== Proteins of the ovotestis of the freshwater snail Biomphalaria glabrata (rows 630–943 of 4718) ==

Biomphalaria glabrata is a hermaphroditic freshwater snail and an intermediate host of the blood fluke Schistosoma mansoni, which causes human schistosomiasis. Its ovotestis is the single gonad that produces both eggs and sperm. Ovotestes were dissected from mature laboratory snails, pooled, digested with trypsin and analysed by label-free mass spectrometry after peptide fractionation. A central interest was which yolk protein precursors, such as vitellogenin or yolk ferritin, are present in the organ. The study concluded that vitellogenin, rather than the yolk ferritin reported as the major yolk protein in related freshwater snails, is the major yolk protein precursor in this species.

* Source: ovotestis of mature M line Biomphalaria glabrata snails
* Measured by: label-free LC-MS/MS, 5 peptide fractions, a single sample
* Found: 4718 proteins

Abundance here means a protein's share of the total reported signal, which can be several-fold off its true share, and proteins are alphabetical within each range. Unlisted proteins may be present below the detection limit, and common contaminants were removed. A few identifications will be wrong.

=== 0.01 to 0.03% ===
Mitochondrial 18 kDa protein (106050108) [A0A2C9M910]; Purine nucleoside phosphorylase (106050162) [A0A2C9K3Y3]; Thioredoxin_16 domain-containing protein (106050200) [A0A2C9M218]; Dihydropyrimidine dehydrogenase (106050444) [A0A2C9K415]; DUF3456 domain-containing protein (106050476) [A0A182YU42]; Cytochrome c heme lyase (106050571) [A0A2C9K477]; Programmed cell death protein 4 (106050642) [A0A2C9KQ51]; Glyco_hydro_59M domain-containing protein (106050669) [A0A2C9KGW6]; C-factor (106050719) [A0A2C9K4C0]; Aldo_ket_red domain-containing protein (106050775) [A0A2C9LFX9]; V-type proton ATPase subunit H (106051097) [A0A2C9L5Z8]; 60S ribosomal protein L28 (106051123) [A0A2C9K4P8]; Mitogen-activated protein kinase (106051311) [A0A2C9K4U6]; Serine protease K12H4.7 (106051395) [A0A2C9K4W9]; PCI domain-containing protein (106051538) [A0A2C9JFR9]; Integrin_alpha2 domain-containing protein (106051567) [A0A2C9K507]; Ferritin (106051724) [A0A2C9K543].
Globin (106051763) [A0A2C9KB11]; Acyl-CoA_dh_M domain-containing protein (106051783) [A0A2C9K555]; ADP-ribosylation factor-like protein 8A (106051839) [A0A2C9JD12]; Serine hydroxymethyltransferase (106051842) [A0A2C9K569]; GH10 domain-containing protein (106051868) [A0A2C9KSZ6]; Globin (106051916) [A0A2C9KEV4]; RNA-binding protein 4 (106052182) [A0A2C9LDP4]; 2-iminobutanoate/2-iminopropanoate deaminase-like (106052512) [A0A2C9KLV8]; Alpha-amylase (106052694) [A0A2C9K622]; CS domain-containing protein (106052759) [A0A2C9K649]; UBR-type domain-containing protein (106052774) [A0A2C9K8S7]; N-acyl-L-amino-acid amidohydrolase (106052798) [A0A2C9LX62]; Acetyl-CoA carboxylase (106052906) [A0A2C9KAJ6]; Ig-like domain-containing protein (106053034) [A0A2C9M8N4]; Ig-like domain-containing protein (106053037) [A0A2C9KC41]; Ribosomal protein L15 (106053123) [A0A2C9K6D6]; 40S ribosomal protein S24 (106053205) [A0A2C9K6G1].
GMP reductase (106053256) [A0A2C9K6K1]; Guanine nucleotide-binding protein subunit alpha (106053352) [A0A2C9K6N0]; Glyco_18 domain-containing protein (106053411) [A0A2C9LKX1]; Uncharacterized protein (106053443) [A0A2C9K9I5]; Carboxylic ester hydrolase (106053452) [A0A2C9M9J8]; Marginal zone B- and B1-cell-specific protein-like (106053512) [A0A2C9KGV8]; Spectrin beta chain (106053715) [A0A2C9KDG1]; Sarcoplasmic reticulum histidine-rich calcium-binding protein (106053756) [A0A2C9L297]; Argininosuccinate lyase (106053853) [A0A2C9K767]; Cyclic nucleotide-binding domain-containing protein (106054102) [A0A2C9JCT2]; Beta-centractin (106054295) [A0A2C9JDG2]; Uncharacterized protein LOC106054319 (106054319) [A0A2C9LR51]; Uncharacterized protein (106054416) [A0A2C9M563]; FAD-binding PCMH-type domain-containing protein (106054458) [A0A2C9JDL4]; Uncharacterized protein LOC106054823 (106054823) [A0A2C9LUW7]; Fibrillar collagen NC1 domain-containing protein (106054960) [A0A2C9K999]; CUB domain-containing protein (106055031) [A0A2C9KDX1].
WD_REPEATS_REGION domain-containing protein (106055073) [A0A2C9JEF5]; Serine/threonine-protein phosphatase (106055415) [A0A182YXE5]; 60S ribosomal protein L3 (106055673) [A0A2C9JFI7]; RNA helicase (106055687) [A0A2C9JFJ8]; 60S ribosomal protein L35a (106055722) [A0A2C9JF09]; Small nuclear ribonucleoprotein Sm D3 (106055855) [A0A2C9JGB0]; Malectin domain-containing protein (106055965) [A0A2C9JGE2]; Inorganic diphosphatase (106056006) [A0A2C9JG12]; 40S ribosomal protein S27 (106056007) [A0A2C9JGF7]; Alkaline phosphatase (106056056) [A0A2C9JGI5]; Trifunctional purine biosynthetic protein adenosine-3 (106056062) [A0A2C9JGI9]; Large ribosomal subunit protein eL22 (106056089) [A0A2C9KHX6]; 3-phosphoadenosine-5-phosphosulfate synthase (106056096) [A0A2C9JFK8]; DnaJ_C domain-containing protein (106056228) [A0A2C9JGU7]; 60S ribosomal protein L11 isoform X1 (106056327) [A0A2C9JGX6]; Thioredoxin domain-containing protein (106056422) [A0A182YTQ5]; Proteasome subunit beta (106056483) [A0A2C9JI64].
Proteasome subunit beta type-7 (106056550) [A0A2C9JIC4]; Succinate--CoA ligase (106056556) [A0A2C9JIE0]; FAD-binding PCMH-type domain-containing protein (106056807) [A0A2C9JIV9]; Prenylcys_lyase domain-containing protein (106056814) [A0A2C9JIW3]; Eukaryotic translation initiation factor 3 subunit C (106056823) [A0A2C9JIY5]; Uncharacterized protein (106056903) [A0A2C9K7T3]; Methyltranfer_dom domain-containing protein (106056946) [A0A2C9L0A5]; Endoglucanase (106057041) [A0A2C9JJ67]; Protein Mo25-like (106057164) [A0A2C9JJG0]; 5'-nucleotidase domain-containing protein 3-like (106057176) [A0A2C9LE48]; Tetraspanin (106057262) [A0A2C9KTG3]; EF-hand domain-containing protein (106057278) [A0A2C9JK49]; ethanolamine-phosphate cytidylyltransferase (106057453) [A0A2C9LG26]; Mitochondrial carrier homolog 2-like (106057610) [A0A2C9LLZ9]; Uncharacterized protein (106057833) [A0A2C9L7U8]; beta-mannosidase (106058020) [A0A2C9JKQ7]; EF-hand domain-containing protein (106058039) [A0A2C9JKQ1].
Aspartate transaminase (106058126) [A0A2C9KEU9]; Multiple inositol polyphosphate phosphatase 1 (106058145) [A0A2C9KPH9]; Mitochondrial import receptor subunit TOM40 homolog (106058317) [A0A2C9JKZ8]; CBAH domain-containing protein (106058418) [A0A2C9JL27]; Uncharacterized protein (106058645) [A0A2C9JL86]; Unconventional myosin-6 (106058702) [A0A2C9JLB9]; Acetyl-CoA acetyltransferase, cytosolic (106058704) [A0A2C9JL98]; 60S ribosomal protein L30 (106058737) [A0A2C9JLC6]; ATP-binding cassette sub-family E member 1 (106058809) [A0A2C9JLD4]; Arp2/3 complex 34 kDa subunit (106059031) [A0A2C9JLI3]; Dolichyl-diphosphooligosaccharide--protein glycotransferase (106059159) [A0A2C9JLL9]; FAD-binding PCMH-type domain-containing protein (106059685) [A0A2C9JM54]; Glycoside hydrolase family 38 N-terminal domain-containing protein (106059770) [A0A2C9LDB6]; Cytochrome c oxidase subunit 4 (106060018) [A0A2C9JMD6]; Dynamin GTPase (106060190) [A0A2C9JMK2]; 40S ribosomal protein S26 (106060319) [A0A2C9JMP3]; Galactosylceramidase (106060466) [A0A2C9KG18].
Proline iminopeptidase (106060701) [A0A2C9JN18]; Uncharacterized protein (106060751) [A0A2C9JN33]; Phospholipase A-2-activating protein (106061126) [A0A2C9JHZ5]; CPSF_A domain-containing protein (106061139) [A0A2C9JNG1]; SGNH_hydro domain-containing protein (106061178) [A0A2C9JNF7]; Glucosamine-6-phosphate isomerase (106061458) [A0A2C9K9I4]; ATP synthase subunit f, mitochondrial (106061878) [A0A2C9M3S4]; RRM domain-containing protein (106062182) [A0A2C9KM99]; Laminin EGF-like domain-containing protein (106062270) [A0A2C9LU24]; Laminin G domain-containing protein (106062273) [A0A2C9LIY1]; Microsomal signal peptidase 25 kDa subunit (106062374) [A0A2C9JPI4]; 40S ribosomal protein S7 (106062415) [A0A2C9JPX3]; Methionine aminopeptidase (106062474) [A0A2C9JFY6]; Protein transport protein SEC23 (106062563) [A0A2C9JPM8]; AlaDh_PNT_N domain-containing protein (106062707) [A0A2C9JPQ2]; VWFA domain-containing protein (106063097) [A0A2C9LHX3]; HMA domain-containing protein (106063240) [A0A2C9LSR1].
CAP-Gly domain-containing protein (106063285) [A0A2C9JQ22]; Pept_C1 domain-containing protein (106063347) [A0A2C9JQ44]; VBS domain-containing protein (106063415) [A0A2C9LN24]; Ferric-chelate reductase 1 (106063572) [A0A2C9M4U4]; ATP-grasp domain-containing protein (106063618) [A0A2C9L9E9]; carbonyl reductase (NADPH) (106063805) [A0A2C9KCT0]; RanBP2-type domain-containing protein (106063836) [A0A2C9L3G9]; FERM domain-containing protein (106064133) [A0A2C9MAD5]; RRM domain-containing protein (106064165) [A0A2C9M9A2]; Glycine cleavage system P protein (106064339) [A0A2C9JQZ7]; Histidine kinase/HSP90-like ATPase domain-containing protein (106064383) [A0A2C9JR17]; WD_REPEATS_REGION domain-containing protein (106064690) [A0A2C9L4T9]; ApeC domain-containing protein (106064712) [A0A2C9JRA5]; Mannose-6-phosphate isomerase (106064898) [A0A2C9JRF4]; Eukaryotic translation initiation factor 3 subunit H (106064984) [A0A2C9JRI6]; S-methyl-5-thioadenosine phosphorylase (106064987) [A0A2C9JRH6]; Myeloid-derived growth factor (106065011) [A0A2C9L5S7].
EH domain-containing protein 3-like (106065045) [A0A2C9MAK9]; MICOS complex subunit MIC60 (106065109) [A0A2C9JRM5]; Ubiquitin carboxyl-terminal hydrolase (106065406) [A0A2C9JRR4]; V-type proton ATPase subunit C (106065507) [A0A2C9LKK7]; FAS1 domain-containing protein (106065560) [A0A2C9LYA2]; Glutamine synthetase (106066039) [A0A2C9JSB5]; Vacuolar protein sorting-associated protein 35 (106066094) [A0A2C9JSC3]; Glutamine amidotransferase (106066402) [A0A2C9JSK1]; PKS_ER domain-containing protein (106066936) [A0A2C9M522]; Alpha-L-fucosidase (106067082) [A0A2C9KFC1]; HABP4_PAI-RBP1 domain-containing protein (106067153) [A0A2C9L8Q8]; Arginyl-tRNA synthetase (106067158) [A0A2C9JT63]; PKS_ER domain-containing protein (106067838) [A0A2C9JTP2]; Eukaryotic translation initiation factor 3 subunit K (106067857) [A0A2C9JTP7]; Cytochrome c oxidase polypeptide VIa (106067961) [A0A2C9LK17]; Acyl-coenzyme A oxidase (106068083) [A0A2C9JTV9]; Prefoldin subunit 2 (106068127) [A0A2C9LJT9].
Dynein light chain roadblock (106068300) [A0A2C9JU05]; Uncharacterized protein (106068301) [A0A2C9JU10]; Fascin (106068409) [A0A2C9JG25]; Uncharacterized protein (106068479) [A0A2C9JU52]; Glycerol-3-phosphate dehydrogenase (106068861) [A0A2C9JUI7]; SCP2 domain-containing protein (106068960) [A0A2C9M9L0]; Peptidylprolyl isomerase (106069279) [A0A2C9JUX4]; Tubulin_C domain-containing protein (106069294) [A0A2C9JUY2]; tRNA-binding domain-containing protein (106069336) [A0A2C9JUZ3]; Tryptophanyl-tRNA synthetase (106069580) [A0A2C9JVA9]; glycogenin glucosyltransferase (106069673) [A0A2C9JVD4]; Nucleoplasmin domain-containing protein (106069738) [A0A2C9LTV2]; DUF4211 domain-containing protein (106069901) [A0A2C9LZJ9]; Radial spoke head protein 9 homolog (106069953) [A0A2C9JVN0]; Peptidase S1 domain-containing protein (106070132) [A0A2C9K9E3]; Complement component 1 Q subcomponent-binding protein, mitochondrial (106070237) [A0A2C9LJ63]; Acyl-CoA dehydrogenase family member 11 (106070268) [A0A2C9JVY2].
Fn3_like domain-containing protein (106070279) [A0A2C9K9E7]; Fn3_like domain-containing protein (106070280) [A0A2C9LMB7]; Myosin motor domain-containing protein (106070298) [A0A2C9JVX8]; Coatomer_WDAD domain-containing protein (106070327) [A0A2C9KDB7]; WD_REPEATS_REGION domain-containing protein (106070328) [A0A2C9KDA6]; Guanine nucleotide-binding protein G(i) subunit alpha (106070347) [A0A2C9M9R9]; Papilin (106070395) [A0A2C9K9Q3]; Aerolysin-like C-terminal domain-containing protein (106070491) [A0A2C9KLY1]; Glycine cleavage system H protein (106070635) [A0A2C9LA98]; CN hydrolase domain-containing protein (106070660) [A0A2C9JWE5]; Uncharacterized protein (106070751) [A0A2C9JWH2]; VWFA domain-containing protein (106070798) [A0A2C9L2G7]; Ras-related protein Rab-14 (106070940) [A0A2C9JWN1]; Thioredoxin domain-containing protein (106071128) [A0A2C9JWS8]; C-type lectin domain-containing protein (106071169) [A0A2C9JWU1]; RRM domain-containing protein (106071253) [A0A2C9JWV5]; Alkaline phosphatase (106071269) [A0A2C9L624].
C-type lectin domain-containing protein (106071490) [A0A2C9JX40]; TPR_REGION domain-containing protein (106071577) [A0A2C9LDL2]; Uncharacterized protein (106071759) [A0A2C9L536]; Sm domain-containing protein (106071839) [A0A2C9JXC5]; Uncharacterized protein (106071848) [A0A2C9L1R0]; Pyr_redox_2 domain-containing protein (106071872) [A0A2C9JXE0]; Protein arginine N-methyltransferase domain-containing protein (106071949) [A0A2C9KC58]; TRASH domain-containing protein (106072039) [A0A2C9JXJ7]; Vinculin (106072072) [A0A2C9KU16]; VWFA domain-containing protein (106072075) [A0A2C9KUC2]; 4-hydroxy-2-oxoglutarate aldolase, mitochondrial (106072266) [A0A2C9JXT0]; Acyl-peptide hydrolase (106072528) [A0A2C9LEK9]; Translocon-associated protein subunit beta (106072618) [A0A2C9JJT9]; BRO1 domain-containing protein (106072648) [A0A2C9KG70]; DUF1907 domain-containing protein (106072751) [A0A2C9JYA8]; Aldedh domain-containing protein (106072817) [A0A2C9JYD5]; Presequence protease, mitochondrial (106073001) [A0A2C9LU76].
Deoxyribonuclease (106073245) [A0A2C9JYN6]; 60S ribosomal protein L36 (106073263) [A0A2C9KP41]; Ubiquitin thioesterase (106073317) [A0A2C9JYS1]; EGF-like domain-containing protein (106073348) [A0A2C9KC84]; AP complex subunit beta (106073779) [A0A2C9JZ65]; GATOR complex protein SEC13 (106073815) [A0A2C9JZ74]; Uncharacterized protein (106073914) [A0A2C9L0T1]; Amine oxidase (106074049) [A0A2C9KRK8]; EF-hand domain-containing protein (106074088) [A0A2C9M6D6]; Programmed cell death protein 6-like isoform X3 (106074295) [A0A2C9JZM7]; Eukaryotic translation initiation factor 3 subunit L (106074643) [A0A2C9KUU3]; Uncharacterized protein LOC106074752 (106074752) [A0A2C9KH88]; Coatomer subunit epsilon (106074895) [A0A2C9JJW5]; Eukaryotic translation initiation factor 3 subunit F (106074941) [A0A2C9M7Q0]; Uncharacterized protein (106074983) [A0A2C9KXR6]; Cytochrome P450 20A1 (106075044) [A0A2C9KU52]; CUB domain-containing protein (106075623) [A0A2C9K0N9].
Ribosomal protein L23/L25 N-terminal domain-containing protein (106075725) [A0A2C9LJ84]; PEPCK_N domain-containing protein (106075749) [A0A2C9K0S0]; Alpha-1,4 glucan phosphorylase (106075982) [A0A2C9KBY2]; 26S proteasome non-ATPase regulatory subunit 6 (106076032) [A0A2C9K0V5]; N-alpha-acetyltransferase 15, NatA auxiliary subunit (106076496) [A0A2C9JC66]; Dynein light chain (106076533) [A0A2C9K100]; Uncharacterized protein (106076569) [A0A2C9LD83]; Pyridoxal kinase (106076717) [A0A2C9LDY3]; Uncharacterized protein (106076741) [A0A2C9LD33]; Sulfite oxidase (106077010) [A0A2C9K169]; Eukaryotic translation initiation factor 4E (106077738) [A0A2C9K1G4]; Usp domain-containing protein (106077891) [A0A2C9K1J9]; NADH dehydrogenase [ubiquinone] flavoprotein 2, mitochondrial (106077923) [A0A2C9K1J4]; NADH dehydrogenase [ubiquinone] flavoprotein 1, mitochondrial (106077951) [A0A2C9K1L9]; Citrate hydro-lyase (106077989) [A0A2C9K1L3]; Uncharacterized protein (106078048) [A0A2C9KZL1]; 26S proteasome regulatory subunit 7 (106078105) [A0A2C9M2Z8].
Ribosomal protein S6 kinase (106078255) [A0A2C9JCF0]; Guanine nucleotide-binding protein G(s) subunit alpha (106078284) [A0A2C9KFA4]; Aldehyde dehydrogenase (106078329) [A0A2C9K1W9]; Pribosyltran_N domain-containing protein (106078547) [A0A2C9M9X1]; Annexin (106078570) [A0A2C9KED9]; PKS_ER domain-containing protein (106078684) [A0A2C9K2D6]; PHB domain-containing protein (106078685) [A0A2C9K2B1]; Uncharacterized protein (106079032) [A0A2C9K2T6]; Cytochrome c domain-containing protein (106079047) [A0A2C9K2S9]; Aminotran_1_2 domain-containing protein (106079172) [A0A2C9K2Y1]; Glyco_18 domain-containing protein (106079298) [A0A2C9LMX9]; Protein kinase domain-containing protein (106079533) [A0A2C9K370]; VOC domain-containing protein (106079731) [A0A2C9K3D2]; Eukaryotic peptide chain release factor subunit 1 (106079848) [A0A2C9JCM3]; 60S ribosomal protein L27a (106079852) [A0A2C9K3H8]; Apoptosis-inducing factor 1, mitochondrial (A0A182YTT5); Glutaredoxin-3-like (A0A182YTV4).
Actin-related protein 2/3 complex subunit 4 (A0A2C9JCU2); Usp domain-containing protein (A0A2C9JD86); Receptor expression-enhancing protein (A0A2C9JDG0); Multifunctional fusion protein (A0A2C9JDT9); Glycerol-3-phosphate dehydrogenase (A0A2C9JE78); Ubiquitinyl hydrolase 1 (A0A2C9JF91); V-type proton ATPase subunit a (A0A2C9JFE0); Protein kinase domain-containing protein (A0A2C9JGI3); Abhydrolase_2 domain-containing protein (A0A2C9JHA1); Carboxylic ester hydrolase (A0A2C9JHK0); VOC domain-containing protein (A0A2C9JHS8); Leucyl-tRNA synthetase (A0A2C9JKA8); small monomeric GTPase (A0A2C9JMF9); Dynein light intermediate chain (A0A2C9JP01); Septin-type G domain-containing protein (A0A2C9JQR0); rRNA 2'-O-methyltransferase fibrillarin (A0A2C9JSF4); Delta-1-pyrroline-5-carboxylate synthase (A0A2C9JW38).
COP9 signalosome complex subunit 4 (A0A2C9JWE7); 60S ribosomal protein L6 (A0A2C9JX26); Serine/arginine-rich splicing factor 1-like isoform X2 (A0A2C9JY46); TAR DNA-binding protein 43 (A0A2C9JYF9); Protein-synthesizing GTPase (A0A2C9JYG2); Kinesin-like protein (A0A2C9JYI5); THUMP domain-containing protein (A0A2C9JZA6); GOLD domain-containing protein (A0A2C9K3I7); Histidine--tRNA ligase (A0A2C9K500); 26S proteasome regulatory subunit RPN11 (A0A2C9K544); Isopentenyl-diphosphate Delta-isomerase (A0A2C9K589); NADH-cytochrome b5 reductase (A0A2C9K5H2); Kinesin-like protein (A0A2C9K6U6); cAMP-dependent protein kinase (A0A2C9K7U2); Cytosolic purine 5'-nucleotidase-like isoform X2 (A0A2C9KAM2); Calpain-B (A0A2C9KCC1); General vesicular transport factor p115 (A0A2C9KEB9).
PKS_ER domain-containing protein (A0A2C9KKV4); Coactosin-like protein (A0A2C9KLF9); Pyridoxal-dependent decarboxylase domain-containing protein 1 (A0A2C9KPG0); Xaa-Pro aminopeptidase 1 (A0A2C9KS27); Myelin expression factor 2-like isoform X2 (A0A2C9KZW1); Calponin-homology (CH) domain-containing protein (A0A2C9L2D8); Reticulon-like protein (A0A2C9L6P3); Neuronal cell adhesion molecule (A0A2C9LCM0); Uncharacterized protein LOC106058540 isoform X2 (A0A2C9LEI3); Procollagen-proline 4-dioxygenase (A0A2C9LFH4); J domain-containing protein (A0A2C9LG20); Uncharacterized protein LOC106052479 isoform X2 (A0A2C9LGM1); Maleylacetoacetate isomerase (A0A2C9LHY9); ADF-H domain-containing protein (A0A2C9LMP0); 15-hydroxyprostaglandin dehydrogenase (A0A2C9LT63); Vinculin (A0A2C9LUV3); Endo/exonuclease/phosphatase domain-containing protein (A0A2C9LYI2).
Hypoxanthine phosphoribosyltransferase (A0A2C9M3H8); PHB domain-containing protein (A0A2C9MAB0); CD109-1 (A0A647AR72); Eukaryotic translation initiation factor 6 (EIF6) [A0A2C9JT96]; Ribosomal protein P1 (LOC106078731) [Q45RT5]; Mlck protein (mlck) [A0A0C9RFJ6]; Globin (O77003); Endo-1,4-beta-mannanase 2 (Q5DL75).